## Ragulator complex protein LAMTOR5 (LAMTOR5), Sus scrofa [Q66X52]

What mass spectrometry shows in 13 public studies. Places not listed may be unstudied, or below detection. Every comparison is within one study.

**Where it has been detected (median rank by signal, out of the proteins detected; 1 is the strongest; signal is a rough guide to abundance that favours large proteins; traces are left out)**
monocyte-derived macrophages: rank 100 of 170 (1 study)
monocyte-derived macrophages (Sus scrofa with Suid alphaherpesvirus 1): rank 120 of 200 (1 study)
pancreas: rank 1900 of 6900 (1 study)
lung: rank 1600 of 4600 (1 study)
WSL cells: rank 1400 of 3300 (2 studies, 1200 to 1500)
heart left ventricle: rank 1500 of 3500 (1 study)
airway leukocytes: rank 1300 of 2400 (1 study)
liver: rank 2000 of 5600 (1 study)
longissimus dorsi muscle: rank 2000 of 5100 (1 study)
pancreatic ductal organoids: rank 2700 of 8300 (1 study)
muscle satellite cells: rank 1600 of 2700 (1 study)
lung upper lobe: rank 2000 of 2900 (1 study)
cerebral cortex: rank 2900 of 4600 (1 study)
caudate nucleus: rank 3500 of 5100 (1 study)